GPS1 – G protein pathway suppressor 1 in Sus scrofa

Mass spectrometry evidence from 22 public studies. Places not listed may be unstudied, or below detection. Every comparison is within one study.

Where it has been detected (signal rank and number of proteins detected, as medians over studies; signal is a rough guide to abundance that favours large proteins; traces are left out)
• pituitary gland: no. 590 of 6400 (1 study)
• fermented sausage (Sus scrofa with Lactococcus lactis): no. 340 of 1900 (1 study)
• caudate nucleus: no. 880 of 5100 (1 study)
• pancreatic ductal organoids: no. 1200 of 8300 (1 study)
• jejunum: no. 810 of 3500 (1 study)
• cerebral cortex: no. 970 of 4600 (1 study)
• stomach pylorus: no. 850 of 3000 (1 study)
• longissimus dorsi muscle: no. 1200 of 5100 (1 study)
• stomach fundus: no. 1000 of 2400 (1 study)
• lung: no. 1400 of 4600 (1 study)
• duodenum: no. 1200 of 3500 (1 study)
• pancreas: no. 1700 of 6500 (2 studies, 1200 to 2200)
• cecum: no. 1300 of 3500 (1 study)
• granulosa cells: no. 1200 of 3100 (1 study)
• kidney: no. 1300 of 3300 (1 study)
• liver: no. 1600 of 5600 (1 study)
• oocytes: no. 920 of 1700 (1 study)
• skeletal muscle: no. 1200 of 3000 (1 study)
• anterior pituitary cells: no. 1900 of 6400 (1 study)
• breast: no. 1100 of 2200 (1 study)
• lung: no. 1600 of 4200 (2 studies, 1500 to 1700)
• IPEC-J2 cells: no. 1100 of 2000 (1 study)
• ileum: no. 1500 of 3300 (1 study)
• IPEC-J2 cells (Sus scrofa with Salmonella enterica): no. 1200 of 2100 (1 study)
• proximal colon: no. 1600 of 3500 (1 study)
• endometrium: no. 2100 of 5100 (1 study)
• lung lower lobe: no. 1700 of 3200 (1 study)
• lung upper lobe: no. 1600 of 2900 (1 study)
• heart: no. 1600 of 2400 (1 study)
• distal colon: no. 1900 of 3200 (1 study)

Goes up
• longissimus dorsi muscle of large-body Lijiang pigs | 6 months vs 0 months old, large-body Lijiang pigs | 1.7-fold (n=3)
• longissimus dorsi muscle of small-body Lijiang pigs | 6 months vs 0 months old, small-body Lijiang pigs | 2-fold (n=3)